Proteins of 'Candidatus A. nitratireducens' in a butane-fed nitrate-reducing bioreactor enrichment, operation phase 1

An anaerobic enrichment culture seeded from wastewater sludge was fed n-butane as its only carbon source, with nitrate as the electron acceptor. The firmicute 'Candidatus A. nitratireducens' dominates the culture and is thought to activate butane by adding it to fumarate through an alkylsuccinate synthase. Biomass came from the first operating phase, and the spectra were searched only against this organism's closed genome. The list thus describes this one bacterium within the mixed community.

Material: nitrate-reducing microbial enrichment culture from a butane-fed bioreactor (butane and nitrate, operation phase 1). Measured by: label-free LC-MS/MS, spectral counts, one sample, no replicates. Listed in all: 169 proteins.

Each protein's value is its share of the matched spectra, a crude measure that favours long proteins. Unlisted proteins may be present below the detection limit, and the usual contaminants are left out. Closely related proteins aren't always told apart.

60 kDa chaperonin (C4_SYM.adj_01793): 12%; Trans-4-hydroxy-L-proline dehydratase (C4_SYM.adj_00891): 10%; Periplasmic nitrate reductase (C4_SYM.adj_00161): 6.3%; Benzylsuccinate synthase alpha subunit (C4_SYM.adj_00896): 4.2%; Isocitrate dehydrogenase (C4_SYM.adj_01705): 3.5%; 50S ribosomal protein L7/L12 (C4_SYM.adj_00265): 2.7%; hypothetical protein (C4_SYM.adj_02081): 2.6%; ATP synthase subunit c (C4_SYM.adj_02175): 2.2%; Elongation factor Tu (C4_SYM.adj_00257): 1.7%; Citrate (Re)-synthase (C4_SYM.adj_01706): 1.7%; hypothetical protein (C4_SYM.adj_01144): 1.7%; hypothetical protein (C4_SYM.adj_01380): 1.7%; Glutamine synthetase (C4_SYM.adj_00406): 1.7%; Long-chain-fatty-acid--CoA ligase FadD13 (C4_SYM.adj_02091): 1.6%; Chaperone protein DnaK (C4_SYM.adj_00600): 1.6%; hypothetical protein (C4_SYM.adj_00163): 1.4%; K(+)-stimulated pyrophosphate-energized proton pump (C4_SYM.adj_01348): 1.3%.
Succinate--CoA ligase (C4_SYM.adj_01414): 1.2%; Negative regulator of genetic competence ClpC/MecB (C4_SYM.adj_00231): 1.2%; ATP synthase subunit alpha (C4_SYM.adj_02172): 1.2%; hypothetical protein (C4_SYM.adj_01586): 1%; Nitrous-oxide reductase (C4_SYM.adj_01417): 0.98%; UPF0145 protein BCE33L0904 (C4_SYM.adj_00010): 0.96%; hypothetical protein (C4_SYM.adj_00392): 0.92%; hypothetical protein (C4_SYM.adj_02274): 0.9%; 30S ribosomal protein S7 (C4_SYM.adj_00274): 0.83%; Rubrerythrin-1 (C4_SYM.adj_00444): 0.81%; Ketol-acid reductoisomerase (NAD(+)) (C4_SYM.adj_00367): 0.81%; hypothetical protein (C4_SYM.adj_00162): 0.77%; hypothetical protein (C4_SYM.adj_00379): 0.69%; Carbon monoxide dehydrogenase 1 (C4_SYM.adj_00364): 0.69%; D-alanine aminotransferase (C4_SYM.adj_01407): 0.69%; hypothetical protein (C4_SYM.adj_00032): 0.67%; hypothetical protein (C4_SYM.adj_02206): 0.6%.
hypothetical protein (C4_SYM.adj_01983): 0.6%; Methylmalonyl-CoA mutase (C4_SYM.adj_02089): 0.6%; Ribonuclease J1 (C4_SYM.adj_00992): 0.52%; 50S ribosomal protein L5 (C4_SYM.adj_00290): 0.52%; Probable phosphite transport system-binding protein PtxB (C4_SYM.adj_01800): 0.52%; Methylmalonyl-CoA mutase (C4_SYM.adj_02088): 0.48%; hypothetical protein (C4_SYM.adj_00033): 0.48%; hypothetical protein (C4_SYM.adj_01614): 0.46%; hypothetical protein (C4_SYM.adj_01051): 0.44%; 3-hydroxyacyl-[acyl-carrier-protein] dehydratase FabZ (C4_SYM.adj_02161): 0.42%; Isoleucine--tRNA ligase (C4_SYM.adj_00506): 0.42%; Ribosome hibernation promotion factor (C4_SYM.adj_02125): 0.42%; Tryptophan--tRNA ligase (C4_SYM.adj_01186): 0.4%; Protein LemA (C4_SYM.adj_01396): 0.4%; hypothetical protein (C4_SYM.adj_02030): 0.4%; 30S ribosomal protein S3 (C4_SYM.adj_00284): 0.37%; Ribonuclease Y (C4_SYM.adj_01022): 0.37%.
Methylmalonyl-CoA mutase (C4_SYM.adj_01390): 0.37%; Probable propionyl-CoA carboxylase beta chain 5 (C4_SYM.adj_01002): 0.37%; Imidazolonepropionase (C4_SYM.adj_01410): 0.35%; DNA-directed RNA polymerase subunit beta' (C4_SYM.adj_00267): 0.35%; hypothetical protein (C4_SYM.adj_01445): 0.35%; 30S ribosomal protein S13 (C4_SYM.adj_00303): 0.33%; 4-hydroxyphenylacetate decarboxylase activating enzyme (C4_SYM.adj_00897): 0.33%; hypothetical protein (C4_SYM.adj_01728): 0.31%; Threonine--tRNA ligase 2 (C4_SYM.adj_00799): 0.31%; Adenylylsulfate reductase subunit alpha (C4_SYM.adj_00825): 0.31%; Aspartate aminotransferase (C4_SYM.adj_00529): 0.31%; 50S ribosomal protein L6 (C4_SYM.adj_00293): 0.29%; Probable 3-hydroxybutyryl-CoA dehydrogenase (C4_SYM.adj_01941): 0.29%; Aspartate/prephenate aminotransferase (C4_SYM.adj_01684): 0.27%; 30S ribosomal protein S21 (C4_SYM.adj_00607): 0.25%; 3-isopropylmalate dehydrogenase (C4_SYM.adj_00371): 0.25%; 30S ribosomal protein S2 (C4_SYM.adj_00942): 0.25%.
Proline--tRNA ligase (C4_SYM.adj_00956): 0.23%; Global nitrogen regulator (C4_SYM.adj_01826): 0.23%; ATP-dependent Clp protease proteolytic subunit (C4_SYM.adj_00521): 0.23%; Pyridoxal 5'-phosphate synthase subunit PdxS (C4_SYM.adj_00015): 0.23%; Extracellular matrix regulatory protein A (C4_SYM.adj_00843): 0.23%; hypothetical protein (C4_SYM.adj_00160): 0.21%; S-adenosylmethionine synthase (C4_SYM.adj_02157): 0.21%; NADH-dependent phenylglyoxylate dehydrogenase subunit gamma (C4_SYM.adj_01585): 0.21%; Leucine--tRNA ligase (C4_SYM.adj_01621): 0.21%; Succinate--CoA ligase (C4_SYM.adj_01413): 0.21%; 3-aminobutyryl-CoA ammonia lyase (C4_SYM.adj_02201): 0.21%; hypothetical protein (C4_SYM.adj_01817): 0.21%; Superoxide dismutase (C4_SYM.adj_00443): 0.21%; Cell shape-determining protein MreB (C4_SYM.adj_01898): 0.19%; Elongation factor Ts (C4_SYM.adj_00943): 0.19%; hypothetical protein (C4_SYM.adj_01121): 0.19%; ATP synthase gamma chain (C4_SYM.adj_02171): 0.19%.
Apulose-4-phosphate transketolase subunit B (C4_SYM.adj_02113): 0.19%; Homoserine dehydrogenase (C4_SYM.adj_00737): 0.19%; Malate dehydrogenase (C4_SYM.adj_01704): 0.19%; Ion-translocating oxidoreductase complex subunit B (C4_SYM.adj_00801): 0.19%; Phenylalanine--tRNA ligase alpha subunit (C4_SYM.adj_00809): 0.17%; hypothetical protein (C4_SYM.adj_01625): 0.17%; DNA-directed RNA polymerase subunit beta (C4_SYM.adj_00266): 0.17%; Pyruvate carboxylase (C4_SYM.adj_00477): 0.15%; hypothetical protein (C4_SYM.adj_00544): 0.15%; Transcription termination/antitermination protein NusA (C4_SYM.adj_00961): 0.15%; ATP synthase subunit beta (C4_SYM.adj_02170): 0.15%; 50S ribosomal protein L10 (C4_SYM.adj_00264): 0.15%; hypothetical protein (C4_SYM.adj_01499): 0.15%; Protein-arginine kinase activator protein (C4_SYM.adj_00229): 0.15%; 50S ribosomal protein L23 (C4_SYM.adj_00280): 0.15%; hypothetical protein (C4_SYM.adj_01653): 0.15%; Crotonyl-CoA hydratase (C4_SYM.adj_02083): 0.15%.
Purine nucleoside phosphoramidase (C4_SYM.adj_00606): 0.12%; Putative aliphatic sulfonates-binding protein (C4_SYM.adj_00077): 0.12%; Dihydrolipoyl dehydrogenase (C4_SYM.adj_01255): 0.12%; DNA-binding protein HU (C4_SYM.adj_00733): 0.12%; Translation initiation factor IF-3 (C4_SYM.adj_00803): 0.12%; Propionyl-CoA carboxylase beta chain (C4_SYM.adj_02084): 0.12%; 2-methylcitrate dehydratase 2 (C4_SYM.adj_02090): 0.12%; GTP-sensing transcriptional pleiotropic repressor CodY (C4_SYM.adj_00909): 0.12%; Heptaprenyl diphosphate synthase component 2 (C4_SYM.adj_02060): 0.12%; 50S ribosomal protein L1 (C4_SYM.adj_00262): 0.12%; Fumarate reductase flavoprotein subunit (C4_SYM.adj_01609): 0.12%; Polyribonucleotide nucleotidyltransferase (C4_SYM.adj_00971): 0.12%; 3-oxoacyl-[acyl-carrier-protein] reductase FabG (C4_SYM.adj_00194): 0.12%; Acyl-CoA dehydrogenase (C4_SYM.adj_01483): 0.12%; Trigger factor (C4_SYM.adj_00520): 0.1%; 60 kDa chaperonin (C4_SYM.adj_00598): 0.1%; Cytochrome c nitrite reductase subunit NrfA (C4_SYM.adj_01932): 0.1%.
Branched-chain-amino-acid aminotransferase (C4_SYM.adj_01809): 0.1%; 50S ribosomal protein L30 (C4_SYM.adj_00296): 0.1%; 50S ribosomal protein L14 (C4_SYM.adj_00288): 0.1%; NAD(P)H dehydrogenase (quinone) (C4_SYM.adj_00199): 0.1%; Methionine--tRNA ligase (C4_SYM.adj_00113): 0.1%; Cell division protein FtsP (C4_SYM.adj_00727): 0.1%; 4-hydroxy-3-methylbut-2-enyl diphosphate reductase (C4_SYM.adj_01161): 0.1%; Long-chain-fatty-acid--CoA ligase (C4_SYM.adj_01382): 0.1%; NADH-quinone oxidoreductase subunit F (C4_SYM.adj_00415): 0.1%; NADH-quinone oxidoreductase subunit 4 (C4_SYM.adj_00413): 0.1%; Caffeyl-CoA reductase-Etf complex subunit CarD (C4_SYM.adj_00216): 0.1%; Aspartyl/glutamyl-tRNA(Asn/Gln) amidotransferase subunit B (C4_SYM.adj_01494): 0.1%; Glyceraldehyde-3-phosphate dehydrogenase 1 (C4_SYM.adj_01839): 0.1%; NAD(P)H-quinone oxidoreductase subunit H (C4_SYM.adj_01458): 0.1%; Soluble hydrogenase 42 kDa subunit (C4_SYM.adj_00022): 0.1%; D-3-phosphoglycerate dehydrogenase (C4_SYM.adj_00023): 0.1%; UDP-N-acetyl-D-glucosamine 6-dehydrogenase (C4_SYM.adj_02248): 0.083%.
Ribosomal protein S12 methylthiotransferase RimO (C4_SYM.adj_01013): 0.083%; Nitrogen regulatory protein P-II (C4_SYM.adj_00729): 0.083%; hypothetical protein (C4_SYM.adj_01584): 0.083%; Methylmalonyl-CoA mutase (C4_SYM.adj_01583): 0.083%; hypothetical protein (C4_SYM.adj_01444): 0.083%; Sensor histidine kinase RcsC (C4_SYM.adj_01093): 0.083%; 3-phosphoshikimate 1-carboxyvinyltransferase (C4_SYM.adj_00890): 0.083%; Cytochrome b6 (C4_SYM.adj_00383): 0.083%; Adenylate kinase (C4_SYM.adj_00299): 0.083%; Foldase protein PrsA (C4_SYM.adj_00136): 0.083%; hypothetical protein (C4_SYM.adj_00538): 0.083%; Nitrite reductase (C4_SYM.adj_01907): 0.083%; 50S ribosomal protein L17 (C4_SYM.adj_00307): 0.083%; hypothetical protein (C4_SYM.adj_01468): 0.083%; hypothetical protein (C4_SYM.adj_02080): 0.083%; Bifunctional protein PaaZ (C4_SYM.adj_00197): 0.062%; N-acetylcysteine deacetylase (C4_SYM.adj_01982): 0.062%.
hypothetical protein (C4_SYM.adj_00666): 0.062%; Thermophilic serine proteinase (C4_SYM.adj_00408): 0.062%; Adenylosuccinate synthetase (C4_SYM.adj_02318): 0.062%; Phosphoglycerate kinase (C4_SYM.adj_01838): 0.062%; Siroheme synthase (C4_SYM.adj_01398): 0.062%; Alanine--tRNA ligase (C4_SYM.adj_01329): 0.062%; hypothetical protein (C4_SYM.adj_01228): 0.062%; Short-chain-enoyl-CoA hydratase (C4_SYM.adj_01104): 0.062%; Aspartate kinase (C4_SYM.adj_00738): 0.062%; 50S ribosomal protein L19 (C4_SYM.adj_00714): 0.062%; Signal recognition particle protein (C4_SYM.adj_00709): 0.062%; 30S ribosomal protein S8 (C4_SYM.adj_00292): 0.062%; Caffeyl-CoA reductase-Etf complex subunit CarE (C4_SYM.adj_00217): 0.062%; Stage V sporulation protein T (C4_SYM.adj_00137): 0.062%; DNA gyrase subunit A (C4_SYM.adj_00014): 0.062%; Peptide chain release factor 1 (C4_SYM.adj_02189): 0.062%.

Alongside chaperonin and translation proteins, the top of the list includes a periplasmic nitrate reductase and a glycyl-radical enzyme annotated as benzylsuccinate synthase alpha, which corresponds to the fumarate-adding alkylsuccinate synthase. Further down are TCA-cycle enzymes such as isocitrate dehydrogenase and citrate synthase, methylmalonyl-CoA mutase, nitrous-oxide reductase and carbon monoxide dehydrogenase. Values are each protein's share of the spectra matched to this genome, not absolute amounts. Names are assigned by similarity to proteins of other bacteria, so an entry such as trans-4-hydroxy-L-proline dehydratase, another glycyl-radical enzyme, may not carry out that exact reaction here.